## Pseudomonas aeruginosa iscR (IscR) [Q9HXI7]

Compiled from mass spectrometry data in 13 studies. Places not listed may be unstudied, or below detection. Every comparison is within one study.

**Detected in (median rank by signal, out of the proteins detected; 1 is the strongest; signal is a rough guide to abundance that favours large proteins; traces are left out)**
* cultured cells (Pseudomonas aeruginosa with Pseudomonas phage WCHPA-P1)  no. 1000 of 3400 (1 study)
* cultured cells (Pseudomonas aeruginosa with Pseudomonas phage phiKZ)  no. 1300 of 3000 (2 studies, 1000 to 1600)
* intracellular in epithelial cells (Pseudomonas aeruginosa with Homo sapiens)  no. 1800 of 4200 (1 study)
* cultured cells  no. 1600 of 3000 (9 studies, middle half 1300 to 1600)

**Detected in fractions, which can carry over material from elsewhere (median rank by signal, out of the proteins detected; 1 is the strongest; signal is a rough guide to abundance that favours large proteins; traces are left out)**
* cultured cells, extracellular vesicles  no. 300 of 1800 (1 study)

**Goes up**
* oxaborole-resistant mutant 5 vs wild type [Pseudomonas aeruginosa cultured in LB medium to early stationary phase]: 3.1-fold (n=4)
* oxaborole-resistant mutant 7 vs wild type [Pseudomonas aeruginosa cultured in LB medium to early stationary phase]: 3.6-fold (n=4)
* oxaborole-resistant mutant 10 vs wild type [Pseudomonas aeruginosa cultured in LB medium to early stationary phase]: 5.3-fold (n=4)
* oxaborole-resistant mutant 11 vs wild type [Pseudomonas aeruginosa cultured in LB medium to early stationary phase]: 3.9-fold (n=4)

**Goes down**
* carbenicillin (4 h) vs untreated 4 h control [Pseudomonas aeruginosa clinical isolate LESB58 grown in cation-adjusted Mueller-Hinton broth]: 1.5-fold (n=4)